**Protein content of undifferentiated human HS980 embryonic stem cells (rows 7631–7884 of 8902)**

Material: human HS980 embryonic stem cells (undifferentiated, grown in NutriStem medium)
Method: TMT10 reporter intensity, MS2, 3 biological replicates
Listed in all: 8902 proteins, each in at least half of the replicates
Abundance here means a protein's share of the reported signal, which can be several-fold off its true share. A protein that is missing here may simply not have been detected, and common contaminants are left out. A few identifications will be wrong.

| Gene | Protein | Amount (ppm) |
| --- | --- | --- |
| MOXD1 | DBH-like monooxygenase protein 1 | 6.3 |
| RAB11FIP2 | Rab11 family-interacting protein 2 | 6.3 |
| LHFPL2 | LHFPL tetraspan subfamily member 2 protein | 6.3 |
| ZKSCAN8 | Zinc finger protein with KRAB and SCAN domains 8 | 6.2 |
| SLC8A1 | Sodium/calcium exchanger 1 | 6.2 |
| TNFRSF21 | Tumor necrosis factor receptor superfamily member 21 | 6.2 |
| ERRFI1 | ERBB receptor feedback inhibitor 1 | 6.2 |
| CPM | Carboxypeptidase M | 6.2 |
| DYNLT3 | Dynein light chain Tctex-type 3 | 6.2 |
| SLC27A3 | Long-chain fatty acid transport protein 3 | 6.2 |
| BMPR1A | Bone morphogenetic protein receptor type-1A | 6.2 |
| ZC3H8 | Zinc finger CCCH domain-containing protein 8 | 6.2 |
| MON1B | Vacuolar fusion protein MON1 homolog B | 6.2 |
| USP6NL | USP6 N-terminal-like protein | 6.2 |
| LMBRD1 | Lysosomal cobalamin transport escort protein LMBD1 | 6.2 |
| ZNF738 | Zinc finger protein 738 | 6.2 |
| FOXRED2 | FAD-dependent oxidoreductase domain-containing protein 2 | 6.2 |
| POC5 | Centrosomal protein POC5 | 6.2 |
| SEC11C | Signal peptidase complex catalytic subunit SEC11C | 6.2 |
| TSPAN4 | Tetraspanin-4 | 6.2 |
| INIP | SOSS complex subunit C | 6.2 |
| ATG14 | Beclin 1-associated autophagy-related key regulator | 6.2 |
| SCAP | Sterol regulatory element-binding protein cleavage-activating protein | 6.2 |
| CDON | Cell adhesion molecule-related/down-regulated by oncogenes | 6.2 |
| MBIP | MAP3K12-binding inhibitory protein 1 | 6.1 |
| IGF2 | Insulin-like growth factor 2 | 6.1 |
| DEPDC7 | DEP domain-containing protein 7 | 6.1 |
| LRRC8E | Volume-regulated anion channel subunit LRRC8E | 6.1 |
| AMMECR1L | AMMECR1-like protein | 6.1 |
| CNTNAP3/CNTNAP3B | Contactin-associated protein-like 3 | 6.1 |
| RHOBTB3 | Rho-related BTB domain-containing protein 3 | 6.1 |
| C4orf33 | UPF0462 protein C4orf33 | 6.1 |
| TPD52 | Tumor protein D52 | 6.1 |
| PIK3C2B | Phosphatidylinositol 4-phosphate 3-kinase C2 domain-containing subunit beta | 6.1 |
| DOCK2 | Dedicator of cytokinesis protein 2 | 6.1 |
| AP5M1 | AP-5 complex subunit mu-1 | 6.1 |
| KIZ | Centrosomal protein kizuna | 6.1 |
| AMBRA1 | Activating molecule in BECN1-regulated autophagy protein 1 | 6.1 |
| ADGRL1 | Adhesion G protein-coupled receptor L1 | 6.1 |
| DCAF16 | DDB1- and CUL4-associated factor 16 | 6.1 |
| RCCD1 | RCC1 domain-containing protein 1 | 6.1 |
| TOP1MT | DNA topoisomerase I, mitochondrial | 6.1 |
| RBL1 | Retinoblastoma-like protein 1 | 6.1 |
| SETD1B | Histone-lysine N-methyltransferase SETD1B | 6.1 |
| HIPK1/HIPK2 | Homeodomain-interacting protein kinase 1 | 6.1 |
| LNX2 | Ligand of Numb protein X 2 | 6.1 |
| SLFN11 | Schlafen family member 11 | 6.1 |
| TGFBR2 | TGF-beta receptor type-2 | 6 |
| FOXD3 | Forkhead box protein D3 | 6 |
| SYT7 | Synaptotagmin-7 | 6 |
| NGEF | Ephexin-1 | 6 |
| RIN3 | Ras and Rab interactor 3 | 6 |
| SPNS1 | Protein spinster homolog 1 | 6 |
| TBC1D8B | TBC1 domain family member 8B | 6 |
| NHLRC3 | NHL repeat-containing protein 3 | 6 |
| PIK3CD | Phosphatidylinositol 4,5-bisphosphate 3-kinase catalytic subunit delta isoform | 6 |
| TMCO3 | Transmembrane and coiled-coil domain-containing protein 3 | 6 |
| SENP8 | Sentrin-specific protease 8 | 6 |
| SLC25A40 | Mitochondrial glutathione transporter SLC25A40 | 6 |
| SCARF2 | Scavenger receptor class F member 2 | 6 |
| KIAA0513 | Uncharacterized protein KIAA0513 | 6 |
| ERVV-1/ERVV-2 | Endogenous retrovirus group V member 1 Env polyprotein | 6 |
| YIPF5 | Protein YIPF5 | 6 |
| ERVMER34-1 | Endogenous retroviral envelope protein HEMO | 6 |
| TIMM10B | Mitochondrial import inner membrane translocase subunit Tim10 B | 6 |
| ELL2 | RNA polymerase II elongation factor ELL2 | 6 |
| HLA-E | HLA class I histocompatibility antigen, alpha chain E | 6 |
| EFNB2 | Ephrin-B2 | 6 |
| RSPRY1 | RING finger and SPRY domain-containing protein 1 | 6 |
| PABIR1 | PPP2R1A-PPP2R2A-interacting phosphatase regulator 1 | 6 |
| PLEKHJ1 | Pleckstrin homology domain-containing family J member 1 | 5.9 |
| NFIC | Nuclear factor 1 C-type | 5.9 |
| KAT5 | Histone acetyltransferase KAT5 | 5.9 |
| NFIL3 | Nuclear factor interleukin-3-regulated protein | 5.9 |
| PEX26 | Peroxisome assembly protein 26 | 5.9 |
| GLT8D2 | Glycosyltransferase 8 domain-containing protein 2 | 5.9 |
| SPATA2 | Spermatogenesis-associated protein 2 | 5.9 |
| PPDPF | Pancreatic progenitor cell differentiation and proliferation factor | 5.9 |
| PTRH1 | Peptidyl-tRNA hydrolase | 5.9 |
| RNF145 | RING finger protein 145 | 5.9 |
| CHST7 | Carbohydrate sulfotransferase 7 | 5.9 |
| TNK2 | Activated CDC42 kinase 1 | 5.9 |
| DTD2 | D-aminoacyl-tRNA deacylase 2 | 5.9 |
| KIFC3 | Kinesin-like protein KIFC3 | 5.9 |
| CCDC28A | Coiled-coil domain-containing protein 28A | 5.9 |
| ARHGAP39 | Rho GTPase-activating protein 39 | 5.9 |
| EPDR1 | Mammalian ependymin-related protein 1 | 5.9 |
| RAB38 | Ras-related protein Rab-38 | 5.9 |
| IL17RA | Interleukin-17 receptor A | 5.9 |
| ZKSCAN4 | Zinc finger protein with KRAB and SCAN domains 4 | 5.8 |
| FAN1 | Fanconi-associated nuclease 1 | 5.8 |
| RANBP17 | Ran-binding protein 17 | 5.8 |
| MAGEL2 | MAGE-like protein 2 | 5.8 |
| SHANK2 |  | 5.8 |
| FAM234B | Protein FAM234B | 5.8 |
| POP5 | Ribonuclease P/MRP protein subunit POP5 | 5.8 |
| SLC2A12 | Solute carrier family 2, facilitated glucose transporter member 12 | 5.8 |
| DCN | Decorin | 5.8 |
| AMOTL1 | Angiomotin-like protein 1 | 5.8 |
| MAP7D2 | MAP7 domain-containing protein 2 | 5.8 |
| ABCB6 | ATP-binding cassette sub-family B member 6 | 5.8 |
| HLA-B | HLA class I histocompatibility antigen, B alpha chain | 5.8 |
| SYT11 | Synaptotagmin-11 | 5.8 |
| CD274 | Programmed cell death 1 ligand 1 | 5.8 |
| MAPK12 | Mitogen-activated protein kinase 12 | 5.8 |
| TXNDC16 | Thioredoxin domain-containing protein 16 | 5.8 |
| ZNF430 | Zinc finger protein 430 | 5.8 |
| COMP | Cartilage oligomeric matrix protein | 5.8 |
| PPP1R37 | Protein phosphatase 1 regulatory subunit 37 | 5.8 |
| TIMM29 | Mitochondrial import inner membrane translocase subunit Tim29 | 5.8 |
| PBX3 | Pre-B-cell leukemia transcription factor 3 | 5.8 |
| ZNF850 | Zinc finger protein 850 | 5.8 |
| DGCR2 | Integral membrane protein DGCR2/IDD | 5.8 |
| MAMDC2 | MAM domain-containing protein 2 | 5.8 |
| NKIRAS2 | NF-kappa-B inhibitor-interacting Ras-like protein 2 | 5.8 |
| FIZ1 | Flt3-interacting zinc finger protein 1 | 5.8 |
| CA5B | Carbonic anhydrase 5B, mitochondrial | 5.7 |
| SP140L | Nuclear body protein SP140-like protein | 5.7 |
| REPIN1 | DNA-binding protein REPIN1 | 5.7 |
| CDC42EP1 | Cdc42 effector protein 1 | 5.7 |
| LIPT2 | Octanoyl-[acyl-carrier-protein]:protein N-octanoyltransferase LIPT2, mitochondrial | 5.7 |
| C1RL | Complement C1r subcomponent-like protein | 5.7 |
| ZNF696 | Zinc finger protein 696 | 5.7 |
| SEC61A2 | Protein transport protein Sec61 subunit alpha isoform 2 | 5.7 |
| NAA20 | N-alpha-acetyltransferase 20 | 5.7 |
| PARD6G | Partitioning defective 6 homolog gamma | 5.7 |
| JRK | Jerky protein homolog | 5.7 |
| CES2 | Cocaine esterase | 5.6 |
| SLC12A6 | Solute carrier family 12 member 6 | 5.6 |
| RBM23 | Probable RNA-binding protein 23 | 5.6 |
| ISL1/ISL2 | Insulin gene enhancer protein ISL-1 | 5.6 |
| MMRN1 | Multimerin-1 | 5.6 |
| MED7 | Mediator of RNA polymerase II transcription subunit 7 | 5.6 |
| EME1 | Structure-specific endonuclease subunit EME1 | 5.6 |
| FHIP2B | FHF complex subunit HOOK-interacting protein 2B | 5.6 |
| SH2D3A | SH2 domain-containing protein 3A | 5.6 |
| NINL | Ninein-like protein | 5.6 |
| PRG4 | Proteoglycan 4 | 5.6 |
| UMAD1 | UBAP1-MVB12-associated (UMA)-domain containing protein 1 | 5.6 |
| SLCO4C1 | Solute carrier organic anion transporter family member 4C1 | 5.6 |
| FBXW5 | F-box/WD repeat-containing protein 5 | 5.6 |
| PPP2R3B | Serine/threonine-protein phosphatase 2A regulatory subunit B'' subunit beta | 5.6 |
| B4GALT7 | Beta-1,4-galactosyltransferase 7 | 5.6 |
| DTX2 | Probable E3 ubiquitin-protein ligase DTX2 | 5.6 |
| GPC6 | Glypican-6 | 5.6 |
| JADE2 | E3 ubiquitin-protein ligase Jade-2 | 5.6 |
| STX1B | Syntaxin-1B | 5.6 |
| PNPLA2 | Patatin-like phospholipase domain-containing protein 2 | 5.6 |
| COQ3 | Ubiquinone biosynthesis O-methyltransferase, mitochondrial | 5.5 |
| IL6ST | Interleukin-6 receptor subunit beta | 5.5 |
| SLC25A16 | Solute carrier family 25 member 16 | 5.5 |
| DDX3Y | ATP-dependent RNA helicase DDX3Y | 5.5 |
| TRAK1 | Trafficking kinesin-binding protein 1 | 5.5 |
| CCKBR | Gastrin/cholecystokinin type B receptor | 5.5 |
| CNKSR1 | Connector enhancer of kinase suppressor of ras 1 | 5.5 |
| NABP2 | SOSS complex subunit B1 | 5.5 |
| BIRC5 | Baculoviral IAP repeat-containing protein 5 | 5.5 |
| CCDC106 | Coiled-coil domain-containing protein 106 | 5.5 |
| CREBZF | CREB/ATF bZIP transcription factor | 5.5 |
| OPHN1 | Oligophrenin-1 | 5.5 |
| ZBTB38 | Zinc finger and BTB domain-containing protein 38 | 5.5 |
| MDFIC | MyoD family inhibitor domain-containing protein | 5.5 |
| ZNF445 | Zinc finger protein 445 | 5.5 |
| CHCHD1 | Small ribosomal subunit protein mS37 | 5.5 |
| DNAJC18 | DnaJ homolog subfamily C member 18 | 5.5 |
| SECISBP2L | Selenocysteine insertion sequence-binding protein 2-like | 5.5 |
| ERVH48-1 | Suppressyn | 5.4 |
| RFWD3 | E3 ubiquitin-protein ligase RFWD3 | 5.4 |
| ENPP2 | Autotaxin | 5.4 |
| ZNF431 | Zinc finger protein 431 | 5.4 |
| BET1 | BET1 homolog | 5.4 |
| ZNF670 | Zinc finger protein 670 | 5.4 |
| CACNB3 | Voltage-dependent L-type calcium channel subunit beta-3 | 5.4 |
| LRRC8C | Volume-regulated anion channel subunit LRRC8C | 5.4 |
| ZNF761 | Zinc finger protein 761 | 5.4 |
| DOCK9 | Dedicator of cytokinesis 9 | 5.4 |
| MPHOSPH9 | M-phase phosphoprotein 9 | 5.4 |
| RFLNA | Refilin-A | 5.4 |
| NEIL2 | Endonuclease 8-like 2 | 5.4 |
| ATG101 | Autophagy-related protein 101 | 5.4 |
| KLF16 | Krueppel-like factor 16 | 5.4 |
| PGGHG | Protein-glucosylgalactosylhydroxylysine glucosidase | 5.4 |
| INTS15 | Integrator complex subunit 15 | 5.4 |
| ZNF689 | Zinc finger protein 689 | 5.4 |
| ATG4A | Cysteine protease ATG4A | 5.4 |
| GRAMD4 | GRAM domain-containing protein 4 | 5.4 |
| RAC2 | Ras-related C3 botulinum toxin substrate 2 | 5.4 |
| VWF | von Willebrand factor | 5.4 |
| S100PBP | S100P-binding protein | 5.4 |
| RWDD4 | RWD domain-containing protein 4 | 5.3 |
| HCLS1 | Hematopoietic lineage cell-specific protein | 5.3 |
| FGFR4 | Fibroblast growth factor receptor 4 | 5.3 |
| OCC1 | Overexpressed in colon carcinoma 1 protein | 5.3 |
| COL16A1 | Collagen alpha-1(XVI) chain | 5.3 |
| MFAP3 | Microfibril-associated glycoprotein 3 | 5.3 |
| TFPI | Tissue factor pathway inhibitor | 5.3 |
| KXD1 | KxDL motif-containing protein 1 | 5.3 |
| TET2 | Methylcytosine dioxygenase TET2 | 5.3 |
| GTF2IRD1 | General transcription factor II-I repeat domain-containing protein 1 | 5.3 |
| DCX | Neuronal migration protein doublecortin | 5.3 |
| SFMBT1 | Scm-like with four MBT domains protein 1 | 5.3 |
| GNB5 | Guanine nucleotide-binding protein subunit beta-5 | 5.3 |
| YJU2B | Probable splicing factor YJU2B | 5.3 |
| OXLD1/ZNF598 | Oxidoreductase-like domain-containing protein 1 | 5.3 |
| RASGRF2 | Ras-specific guanine nucleotide-releasing factor 2 | 5.3 |
| MED28 | Mediator of RNA polymerase II transcription subunit 28 | 5.3 |
| DMXL2 | DmX-like protein 2 | 5.3 |
| SH3GL3 | Endophilin-A3 | 5.3 |
| GPN3 | GPN-loop GTPase 3 | 5.3 |
| CRTC3 | CREB-regulated transcription coactivator 3 | 5.2 |
| NAV3 | Neuron navigator 3 | 5.2 |
| ADAT1 | tRNA-specific adenosine deaminase 1 | 5.2 |
| KCNAB2 | Voltage-gated potassium channel subunit beta-2 | 5.2 |
| PIGL | N-acetylglucosaminyl-phosphatidylinositol de-N-acetylase | 5.2 |
| CCND3 | G1/S-specific cyclin-D3 | 5.2 |
| FANCF | Fanconi anemia group F protein | 5.2 |
| FAM219A | Protein FAM219A | 5.2 |
| KIF17 | Kinesin-like protein KIF17 | 5.2 |
| PIGU | GPI-anchor transamidase component PIGU | 5.2 |
| ADGRG2 | Adhesion G-protein coupled receptor G2 | 5.2 |
| USP42 | Ubiquitin carboxyl-terminal hydrolase 42 | 5.2 |
| HEXIM2 | Protein HEXIM2 | 5.2 |
| RLIM | E3 ubiquitin-protein ligase RLIM | 5.2 |
| IGDCC3 | Immunoglobulin superfamily DCC subclass member 3 | 5.2 |
| MTRF1L | Peptide chain release factor 1-like, mitochondrial | 5.2 |
| B3GLCT | Beta-1,3-glucosyltransferase | 5.2 |
| TMEM260 | Protein O-mannosyl-transferase TMEM260 | 5.2 |
| SEPSECS | O-phosphoseryl-tRNA(Sec) selenium transferase | 5.2 |
| CENPO | Centromere protein O | 5.2 |
| NFATC3 | Nuclear factor of activated T-cells, cytoplasmic 3 | 5.1 |
| STARD3 | StAR-related lipid transfer protein 3 | 5.1 |
| THAP9 | DNA transposase THAP9 | 5.1 |
| ADAM15 | Disintegrin and metalloproteinase domain-containing protein 15 | 5.1 |
| GABRP | Gamma-aminobutyric acid receptor subunit pi | 5.1 |
| AMER1 | APC membrane recruitment protein 1 | 5.1 |
| TEX30 | Testis-expressed protein 30 | 5.1 |
| ZKSCAN1 | Zinc finger protein with KRAB and SCAN domains 1 | 5.1 |
| LATS2 | Serine/threonine-protein kinase LATS2 | 5.1 |
| SEMA3F | Semaphorin-3F | 5.1 |
| SENP7 | Sentrin-specific protease 7 | 5.1 |
| FRMD4A | FERM domain-containing protein 4A | 5.1 |
| CTDSPL | CTD small phosphatase-like protein | 5.1 |
| PACS2 | Phosphofurin acidic cluster sorting protein 2 | 5.1 |
| CCM2 | Cerebral cavernous malformations 2 protein | 5.1 |
| COX20 | Cytochrome c oxidase assembly protein COX20, mitochondrial | 5.1 |
| TCL1A | T-cell leukemia/lymphoma protein 1A | 5.1 |
| FBXW4 | F-box/WD repeat-containing protein 4 | 5.1 |
| PLCB2 | 1-phosphatidylinositol 4,5-bisphosphate phosphodiesterase beta-2 | 5.1 |
| CEBPD | CCAAT/enhancer-binding protein delta | 5.1 |
| TMEM161A | Transmembrane protein 161A | 5.1 |
| FLRT2 | Leucine-rich repeat transmembrane protein FLRT2 | 5.1 |
| TNIP2 | TNFAIP3-interacting protein 2 | 5 |
| UBE2J2 | Ubiquitin-conjugating enzyme E2 J2 | 5 |
| C15orf39 | Uncharacterized protein C15orf39 | 5 |